## RUD3 – GRIP domain-containing protein RUD3 in Saccharomyces cerevisiae [Q12234]

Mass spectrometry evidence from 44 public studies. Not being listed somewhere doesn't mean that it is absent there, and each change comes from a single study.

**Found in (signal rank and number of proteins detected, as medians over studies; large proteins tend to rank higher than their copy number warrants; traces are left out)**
colonies  #1400 of 2500 (1 study)
cultured cells  #1700 of 3600 (40 studies, middle half 1300 to 2100)

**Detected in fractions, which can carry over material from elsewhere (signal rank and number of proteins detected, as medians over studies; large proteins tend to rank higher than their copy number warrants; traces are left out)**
cultured cells, crude membranes  #720 of 3500 (1 study)

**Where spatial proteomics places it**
golgi apparatus  yeast cells
Golgi apparatus  yeast cells

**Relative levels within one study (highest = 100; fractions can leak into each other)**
fractions of cultured cells: crude membranes 100, whole 78, ER membranes, Rtn1 immunoisolation 40, carbonate-washed membranes 12
fractions of cultured cells: 78,000 g pellet 100, cytosol 50, 24,000 g pellet 39, 12,000 g pellet 21, down to 3,000 g pellet 9

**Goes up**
chromatin fraction of alpha-factor G1-arrested Saccharomyces cerevisiae cells; Zeocin vs untreated, in wild-type cells: 1.3-fold (n=3)
Saccharomyces cerevisiae cells; 42 °C for 60 min vs 25 °C, Hsf1-depleted Msn2/4-deleted cells: 2.2-fold (n=3)

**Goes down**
soluble fraction of Saccharomyces cerevisiae cultures; 46 °C for 10 min vs 25 °C: 3.3-fold (n=3)
soluble fraction of Saccharomyces cerevisiae cultures; 46 °C for 30 min vs 25 °C: 5-fold (n=3)

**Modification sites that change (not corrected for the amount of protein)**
S468 phosphorylation (Q12234): Saccharomyces cerevisiae wild-type cells grown in synthetic dextrose complete medium; nitrogen starvation vs exponential growth, wild type: 4.6-fold lower (n=6)
S55 phosphorylation (Q12234): Saccharomyces cerevisiae cells grown in synthetic dextrose complete medium; rim15 deletion vs wild type, both treated with rapamycin for 1 h: 3.8-fold higher (n=3)